# Proteome of peripheral blood mononuclear cells from children with PANS and healthy children (rows 1–284 of 6262)

Peripheral blood mononuclear cells were isolated from venous blood by Ficoll density-gradient centrifugation. The donors were children with paediatric acute-onset neuropsychiatric syndrome (PANS), an infection-triggered, abrupt-onset form of obsessive-compulsive disorder or eating restriction, together with age- and sex-matched healthy children. Patients were sampled before and after 12 weeks of NTI164, an oral cannabis extract rich in cannabidiol and related cannabinoids with very little THC, and all samples are combined here.

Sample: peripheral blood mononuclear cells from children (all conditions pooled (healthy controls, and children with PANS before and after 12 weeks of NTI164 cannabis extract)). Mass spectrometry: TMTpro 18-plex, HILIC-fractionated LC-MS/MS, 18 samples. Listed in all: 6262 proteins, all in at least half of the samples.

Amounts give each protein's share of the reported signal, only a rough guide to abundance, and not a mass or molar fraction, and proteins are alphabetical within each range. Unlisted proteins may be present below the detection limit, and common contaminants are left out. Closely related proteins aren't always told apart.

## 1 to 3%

| Gene | Description |
| --- | --- |
| FLNA | Filamin-A |

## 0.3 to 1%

| Gene | Description |
| --- | --- |
| AHNAK | Neuroblast differentiation-associated protein AHNAK |
| H3C15/H3C1/H3-4/… | Histone H3.2 |
| MSN | Moesin |
| MYH9 | Myosin-9 |
| PLEC | Plectin |
| SPTAN1 | Spectrin alpha chain, non-erythrocytic 1 |
| TLN1 | Talin-1 |
| TPM3 | Tropomyosin alpha-3 chain |
| VCL | Vinculin |

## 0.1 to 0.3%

| Gene | Name |
| --- | --- |
| ACLY | ATP-citrate synthase |
| ACO2 | Aconitate hydratase, mitochondrial |
| ACTG1 | Actin gamma 1 |
| ACTN1 | Alpha-actinin-1 |
| ACTN4 | Alpha-actinin-4 |
| ACTR3 | Actin-related protein 3 |
| ALDOA | Fructose-bisphosphate aldolase A |
| ANXA2/ANXA2P2 | Annexin A2 |
| ANXA5 | Annexin A5 |
| ANXA6 | Annexin |
| APOB | Apolipoprotein B-100 |
| ARHGDIB | Rho GDP-dissociation inhibitor 2 |
| ATP5F1A | ATP synthase F(1) complex subunit alpha, mitochondrial |
| CALD1 | Caldesmon |
| CALR | Calreticulin |
| CANX | Calnexin |
| CAP1 | Adenylyl cyclase-associated protein 1 |
| CAT | Catalase |
| CFL1 | Cofilin-1 |
| CLTC | Clathrin heavy chain 1 |
| CORO1A | Coronin-1A |
| DIAPH1 | Protein diaphanous homolog 1 |
| DOCK2 | Dedicator of cytokinesis protein 2 |
| DYNC1H1 | Cytoplasmic dynein 1 heavy chain 1 |
| EEF1A1/EEF1A1P5 | Elongation factor 1-alpha 1 |
| EEF2 | Elongation factor 2 |
| EIF3A | Eukaryotic translation initiation factor 3 subunit A |
| EZR | Ezrin |
| F13A1 | Coagulation factor XIII A chain |
| F5 | Coagulation factor V |
| FERMT3 | Fermitin family homolog 3 |
| FGG | Fibrinogen gamma chain |
| FLNB | Filamin-B |
| GANAB | Neutral alpha-glucosidase AB |
| GSN | Gelsolin |
| H1-2 | Histone H1.2 |
| H1-3 | Histone H1.3 |
| H1-5 | Histone H1.5 |
| H2BC12/H2BC4/H2BC12L | Histone H2B type 1-K |
| H4C1 | Histone H4 |
| HADHA | Trifunctional enzyme subunit alpha, mitochondrial |
| HK1 | Hexokinase-1 |
| HNRNPA2B1 | Heterogeneous nuclear ribonucleoproteins A2/B1 |
| HNRNPC | Heterogeneous nuclear ribonucleoproteins C1/C2 |
| HNRNPM | Heterogeneous nuclear ribonucleoprotein M |
| HSP90AB1/HSP90AB3P | Heat shock protein HSP 90-beta |
| HSP90B1 | Endoplasmin |
| HSPA5 | Endoplasmic reticulum chaperone BiP |
| HSPA8 | Heat shock cognate 71 kDa protein |
| IMMT | MICOS complex subunit MIC60 |
| IQGAP1 | Ras GTPase-activating-like protein IQGAP1 |
| IQGAP2 | Ras GTPase-activating-like protein IQGAP2 |
| ITGA2B | Integrin alpha-IIb |
| ITGA6 | Integrin alpha-6 |
| KTN1 | Kinectin |
| LCP1 | Plastin-2 |
| LMNB1 | Lamin-B1 |
| LMNB2 | Lamin-B2 |
| MACF1 | Microtubule actin crosslinking factor 1 |
| NCL | Nucleolin |
| NNT | NAD(P) transhydrogenase, mitochondrial |
| NUMA1 | Nuclear mitotic apparatus protein 1 |
| P4HB | Protein disulfide-isomerase |
| PARP1 | Poly [ADP-ribose] polymerase 1 |
| PDCD6IP | Programmed cell death 6-interacting protein |
| PDIA3 | Protein disulfide-isomerase A3 |
| PDIA4 | Protein disulfide-isomerase A4 |
| PKM | Pyruvate kinase PKM |
| PPIA | Peptidyl-prolyl cis-trans isomerase A |
| PRKDC | DNA-dependent protein kinase catalytic subunit |
| PRPF8 | Pre-mRNA-processing-splicing factor 8 |
| PTPRC | Receptor-type tyrosine-protein phosphatase C |
| PYGL | Glycogen phosphorylase, liver form |
| RANBP2 | E3 SUMO-protein ligase RanBP2 |
| RNF213 | E3 ubiquitin-protein ligase RNF213 |
| ROCK2 | Rho-associated protein kinase 2 |
| SAMHD1 | Deoxynucleoside triphosphate triphosphohydrolase SAMHD1 |
| SMC1A | Structural maintenance of chromosomes protein 1A |
| SNRNP200 | U5 small nuclear ribonucleoprotein 200 kDa helicase |
| SPTB | Spectrin beta chain, erythrocytic |
| SPTBN1 | Spectrin beta chain, non-erythrocytic 1 |
| TKT | Transketolase |
| TPM4 | Tropomyosin 4 |
| TPR | Nucleoprotein TPR |
| TUBA4A | Tubulin alpha-4A chain |
| UBA1 | Ubiquitin-like modifier-activating enzyme 1 |
| UTRN | Utrophin |
| VCP | Transitional endoplasmic reticulum ATPase |
| VIM | Vimentin |
| VPS13C | Intermembrane lipid transfer protein VPS13C |
| VWF | von Willebrand factor |
| WDR1 | WD repeat-containing protein 1 |
| XRCC5 | X-ray repair cross-complementing protein 5 |
| XRCC6 | X-ray repair cross-complementing protein 6 |

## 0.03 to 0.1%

| Gene | Protein name |
| --- | --- |
| ANK1 | Ankyrin-1 |
| ANXA1 | Annexin A1 |
| ARHGAP45 | Rho GTPase-activating protein 45 |
| ARHGEF1 | Rho guanine nucleotide exchange factor 1 |
| ARPC2 | Actin-related protein 2/3 complex subunit 2 |
| ATP2A2 | Sarcoplasmic/endoplasmic reticulum calcium ATPase 2 |
| ATP2A3 | Sarcoplasmic/endoplasmic reticulum calcium ATPase 3 |
| ATP5F1B | ATP synthase F(1) complex subunit beta, mitochondrial |
| BIN2 | Bridging integrator 2 |
| C3 | Complement C3 |
| CALM3/CALM2/CALM1 | Calmodulin-3 |
| CAND1 | Cullin-associated NEDD8-dissociated protein 1 |
| CAPN1 | Calpain-1 catalytic subunit |
| CAPZB | F-actin-capping protein subunit beta |
| CAST | Calpastatin |
| CCAR2 | Cell cycle and apoptosis regulator protein 2 |
| CCT2 | T-complex protein 1 subunit beta |
| CCT3 | T-complex protein 1 subunit gamma |
| CCT5 | T-complex protein 1 subunit epsilon |
| CCT6A | T-complex protein 1 subunit zeta |
| CCT8 | T-complex protein 1 subunit theta |
| CHD4 | Chromodomain-helicase-DNA-binding protein 4 |
| CKAP5 | Cytoskeleton-associated protein 5 |
| CLIC1 | Chloride intracellular channel protein 1 |
| CNDP2 | Cytosolic non-specific dipeptidase |
| COPA | Coatomer subunit alpha |
| COPB1 | Coatomer subunit beta |
| COPB2 | Coatomer subunit beta' |
| CORO1C | Coronin-1C |
| CTTN | Src substrate cortactin |
| DAAM1 | Disheveled-associated activator of morphogenesis 1 |
| DCTN1 | Dynactin subunit 1 |
| DDB1 | DNA damage-binding protein 1 |
| DDX17 | Probable ATP-dependent RNA helicase DDX17 |
| DDX46 | Probable ATP-dependent RNA helicase DDX46 |
| DHX9 | ATP-dependent RNA helicase A |
| DNM1L | Dynamin-1-like protein |
| DNM2 | Dynamin-2 |
| DOCK11 | Dedicator of cytokinesis protein 11 |
| DOCK8 | Dedicator of cytokinesis protein 8 |
| EEA1 | Early endosome antigen 1 |
| EEF1G | Elongation factor 1-gamma |
| EHD3 | EH domain-containing protein 3 |
| EIF4A2 | Eukaryotic initiation factor 4A-II |
| EIF4G1 | Eukaryotic translation initiation factor 4 gamma 1 |
| EIF5A/EIF5AL1 | Eukaryotic translation initiation factor 5A-1 |
| ENO1 | Alpha-enolase |
| EPRS1 | Bifunctional glutamate/proline--tRNA ligase |
| FASN | Fatty acid synthase |
| FLII | Protein flightless-1 homolog |
| FMNL1 | Formin-like protein 1 |
| FN1 | Fibronectin |
| FYB1 | FYN-binding protein 1 |
| G6PD | Glucose-6-phosphate 1-dehydrogenase |
| GAPDH | Glyceraldehyde-3-phosphate dehydrogenase |
| GCN1 | Stalled ribosome sensor GCN1 |
| GDI2 | Rab GDP dissociation inhibitor beta |
| GIMAP4 | GTPase, IMAP family member 4 |
| GPD2 | Glycerol-3-phosphate dehydrogenase, mitochondrial |
| GPI | Glucose-6-phosphate isomerase |
| GSTO1 | Glutathione S-transferase omega-1 |
| H2AC25/H2AC7/H2AC4 | Histone H2A type 3 |
| HCLS1 | Hematopoietic lineage cell-specific protein |
| HMGB1/HMGB1P1 | High mobility group protein B1 |
| HMGB2 | High mobility group protein B2 |
| HMGN2 | Non-histone chromosomal protein HMG-17 |
| HNRNPR | Heterogeneous nuclear ribonucleoprotein R |
| HNRNPU | Heterogeneous nuclear ribonucleoprotein U |
| HP1BP3 | Heterochromatin protein 1-binding protein 3 |
| HSD17B4 | Peroxisomal multifunctional enzyme type 2 |
| HSP90AA1 | Heat shock protein HSP 90-alpha |
| HSPA1B/HSPA1A | Heat shock 70 kDa protein 1B |
| HSPA4 | Heat shock 70 kDa protein 4 |
| HSPA9 | Stress-70 protein, mitochondrial |
| HSPD1 | 60 kDa heat shock protein, mitochondrial |
| HUWE1 | E3 ubiquitin-protein ligase HUWE1 |
| HYOU1 | Hypoxia up-regulated protein 1 |
| IDH2 | Isocitrate dehydrogenase [NADP], mitochondrial |
| ILF3 | Interleukin enhancer-binding factor 3 |
| INF2 | Inverted formin-2 |
| INPP5D | Phosphatidylinositol 3,4,5-trisphosphate 5-phosphatase 1 |
| ITPR1 | Inositol 1,4,5-trisphosphate-gated calcium channel ITPR1 |
| KIF5B | Kinesin-1 heavy chain |
| LAP3 | Cytosol aminopeptidase |
| LDHA | L-lactate dehydrogenase A chain |
| LRBA | Lipopolysaccharide-responsive and beige-like anchor protein |
| LRPPRC | Leucine-rich PPR motif-containing protein, mitochondrial |
| LRRFIP1 | Leucine-rich repeat flightless-interacting protein 1 |
| LTA4H | Leukotriene A-4 hydrolase |
| LTBP1 | Latent-transforming growth factor beta-binding protein 1 |
| MAP4 | Microtubule-associated protein 4 |
| MATR3 | Matrin-3 |
| MDH1 | Malate dehydrogenase, cytoplasmic |
| MDH2 | Malate dehydrogenase, mitochondrial |
| MMRN1 | Multimerin-1 |
| MNDA | Myeloid cell nuclear differentiation antigen |
| MTHFD1 | C-1-tetrahydrofolate synthase, cytoplasmic |
| MVP | Major vault protein |
| MYLK | Myosin light chain kinase, smooth muscle |
| MYO18A | Unconventional myosin-XVIIIa |
| MYO1F | Unconventional myosin-If |
| NBEAL2 | Neurobeachin-like protein 2 |
| NEXN | Nexilin |
| NME2 | Nucleoside diphosphate kinase B |
| NPEPPS | Puromycin-sensitive aminopeptidase |
| NSF | Vesicle-fusing ATPase |
| PABPC1 | Polyadenylate-binding protein 1 |
| PDIA6 | Protein disulfide-isomerase A6 |
| PDS5B | Sister chromatid cohesion protein PDS5 homolog B |
| PECAM1 | Platelet endothelial cell adhesion molecule |
| PF4 | Platelet factor 4 |
| PGD | 6-phosphogluconate dehydrogenase, decarboxylating |
| PGK1 | Phosphoglycerate kinase 1 |
| PGM1 | Phosphoglucomutase-1 |
| PGM2 | Phosphopentomutase |
| PPP1R12A | Protein phosphatase 1 regulatory subunit 12A |
| PPP2R1A | Serine/threonine-protein phosphatase 2A 65 kDa regulatory subunit A alpha isoform |
| PRDX1 | Peroxiredoxin-1 |
| PRDX2 | Peroxiredoxin-2 |
| PRDX6 | Peroxiredoxin-6 |
| PTPN6 | Tyrosine-protein phosphatase non-receptor type 6 |
| PYGB | Glycogen phosphorylase, brain form |
| RAB11B/RAB11A | Ras-related protein Rab-11B |
| RAB1B/RAB1C | Ras-related protein Rab-1B |
| RAD50 | DNA repair protein RAD50 |
| RASA3 | Ras GTPase-activating protein 3 |
| RBMX | RNA-binding motif protein, X chromosome |
| ROCK1 | Rho-associated protein kinase 1 |
| RPL3 | Large ribosomal subunit protein uL3 |
| RPL6 | Large ribosomal subunit protein eL6 |
| RPN1 | Dolichyl-diphosphooligosaccharide--protein glycosyltransferase subunit 1 |
| RPS3 | Small ribosomal subunit protein uS3 |
| RPS6KA3 | Ribosomal protein S6 kinase alpha-3 |
| RPS9 | Small ribosomal subunit protein uS4 |
| RRBP1 | Ribosome-binding protein 1 |
| S100A8 | Protein S100-A8 |
| SEPTIN6 | Septin-6 |
| SERPINA1 | Alpha-1-antitrypsin |
| SERPINB1 | Leukocyte elastase inhibitor |
| SET | Protein SET |
| SF3A1 | Splicing factor 3A subunit 1 |
| SF3B1 | Splicing factor 3B subunit 1 |
| SF3B3 | Splicing factor 3B subunit 3 |
| SH3BGRL | Adapter SH3BGRL |
| SH3BGRL3 | SH3 domain-binding glutamic acid-rich-like protein 3 |
| SH3KBP1 | SH3 domain-containing kinase-binding protein 1 |
| SLK | STE20-like serine/threonine-protein kinase |
| SMC3 | Structural maintenance of chromosomes protein 3 |
| SMCHD1 | Structural maintenance of chromosomes flexible hinge domain-containing protein 1 |
| SNCA | Alpha-synuclein |
| SND1 | Staphylococcal nuclease domain-containing protein 1 |
| SOD2 | Superoxide dismutase [Mn], mitochondrial |
| SP100 | Nuclear autoantigen Sp-100 |
| SRRT | Serrate RNA effector molecule homolog |
| STAT5A | Signal transducer and activator of transcription 5A |
| STIP1 | Stress-induced-phosphoprotein 1 |
| STK10 | Serine/threonine-protein kinase 10 |
| SYNE2 | Nesprin-2 |
| TALDO1 | Transaldolase |
| TCOF1 | Treacle protein |
| TCP1 | T-complex protein 1 subunit alpha |
| TJP2 | Tight junction protein 2 |
| TMSB10 | Thymosin beta-10 |
| TOP2B | DNA topoisomerase 2-beta |
| TPI1 | Triosephosphate isomerase |
| TPM1 | Tropomyosin 1 |
| TPP2 | Tripeptidyl-peptidase 2 |
| TUFM | Elongation factor Tu, mitochondrial |
| UBA6 | Ubiquitin-like modifier-activating enzyme 6 |
| UBR4 | E3 ubiquitin-protein ligase UBR4 |
| UGGT1 | UDP-glucose:glycoprotein glucosyltransferase 1 |
| UGP2 | UTP--glucose-1-phosphate uridylyltransferase |
| UNC13D | Protein unc-13 homolog D |
| USO1 | General vesicular transport factor p115 |
| USP5 | Ubiquitin carboxyl-terminal hydrolase 5 |
| VASP | Vasodilator-stimulated phosphoprotein |
| VDAC1 | Non-selective voltage-gated ion channel VDAC1 |
| WDR44 | WD repeat-containing protein 44 |
| YARS1 | Tyrosine--tRNA ligase, cytoplasmic |
| YWHAZ | 14-3-3 protein zeta/delta |

Cytoskeletal and adhesion proteins lead the list, including filamin A, talin-1, myosin-9, vinculin and moesin, alongside the leukocyte actin regulator coronin-1A and abundant histones. Integrin beta-3 and thrombospondin-1 rank high, which points to platelets carried over in the mononuclear cell layer. Platelets can also contribute part of the talin, filamin and vinculin signal, and haemoglobin, erythrocyte spectrin, albumin and fibrinogen also appear, so the top of the list reflects a mix of lymphocytes, monocytes, platelets and some red cell and plasma carry-over. The 18 samples come from 12 children, since the six patients were sampled both before and after treatment, so they are not 18 independent individuals.